Gypc (Glycophorin-C) in Mus musculus

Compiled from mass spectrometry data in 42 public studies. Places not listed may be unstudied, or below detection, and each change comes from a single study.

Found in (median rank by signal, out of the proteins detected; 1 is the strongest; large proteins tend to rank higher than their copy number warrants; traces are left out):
• gonadal white adipocytes | no. 1700 of 7600 (1 study)
• reticulocytes | no. 1000 of 2000 (1 study)
• blood basophils | no. 1700 of 3700 (1 study)
• spleen | no. 2500 of 8100 (3 studies, 2200 to 4600)
• epididymal white adipose tissue | no. 2300 of 6700 (2 studies, 1800 to 2800)
• brown adipose tissue | no. 2300 of 6000 (4 studies, 1400 to 4600)
• liver sinusoidal endothelial cells | no. 2400 of 6500 (1 study)
• heart infarct border zone | no. 1700 of 2900 (1 study)
• aorta | no. 2200 of 4800 (1 study)
• heart | no. 2800 of 5300 (2 studies, 2300 to 3300)
• lung | no. 3600 of 7700 (4 studies, 1200 to 4000)
• liver endothelial cells | no. 2800 of 4100 (1 study)
• activated splenocytes | no. 3300 of 5000 (1 study)
• CD8+ T cells | no. 4300 of 7900 (1 study)
• adipose tissue | no. 4200 of 6500 (1 study)
• liver | no. 4300 of 6400 (8 studies, middle half 3300 to 4800)
• dorsal root ganglion | no. 4600 of 7600 (2 studies, 3600 to 5700)
• blood progenitor cells | no. 4900 of 8300 (1 study)
• mammary xenograft tumor (Homo sapiens with Mus musculus) | no. 5400 of 8100 (1 study)
• visceral adipose tissue | no. 5900 of 8700 (1 study)

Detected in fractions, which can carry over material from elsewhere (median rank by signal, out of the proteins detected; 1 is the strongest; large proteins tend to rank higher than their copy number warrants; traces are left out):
• M1 myeloid leukemia cells, cell surface | no. 190 of 800 (1 study)
• sciatic nerve, myelin | no. 300 of 1000 (1 study)
• heart, mitochondria | no. 590 of 2000 (1 study)

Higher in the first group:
• 3T3-L1 adipocytes differentiated in culture | Lactobacillus reuteri lysate vs untreated, day 2 of differentiation | 1.7-fold (n=4)
• B cells purified from lymph nodes of adult C57BL/6 mice | anti-IgM (40 h) vs naive | quantified only in IgM (n=3)
• B cells purified from lymph nodes of adult C57BL/6 mice | anti-IgM + anti-CD40 (40 h) vs naive | quantified only in IgM + CD40 (n=3)
• liver tissue of adult male C57BL/6N mice on a chow diet | IMT vs vehicle, both on a chow diet | 1.6-fold (n=3)
• subcutaneous white adipose tissue of male C57BL/6J mice | cold (5 °C) vs thermoneutral (30 °C), 3 weeks | 1.6-fold (n=5)

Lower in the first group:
• medium conditioned for 24 h by gonadal white adipose tissue adipocytes from high-fat-diet-fed mice | medium from Atg7 knockout adipocytes vs medium from wild type adipocytes, both on high-fat diet | 2.1-fold (n=4)
• heart tissue of mice | heterozygous Chchd10 mutant knock-in vs wild type | 1.4-fold (n=4)
• livers of adult female mice after 24 h fasting | hepatocyte Tsc1 knockout with RagA GTP vs wild type | 2-fold (n=4)
• primary hepatocytes isolated from liver of adult male C57BL/6NTac mice and 2D-cultured vs liver of adult male C57BL/6NTac mice | 24 h 2D culture of primary hepatocytes vs whole liver | quantified only in Liver (n=8)

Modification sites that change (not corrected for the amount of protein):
• S89 phosphorylation (Q78HU7): mouse 3T3-L1 adipocytes differentiated in culture | dexamethasone vs untreated, both unstimulated | 1.6-fold lower (n=4)
• T88 phosphorylation (Q78HU7): mouse 3T3-L1 adipocytes differentiated in culture | dexamethasone vs untreated, both insulin-stimulated | 3.6-fold lower (n=4)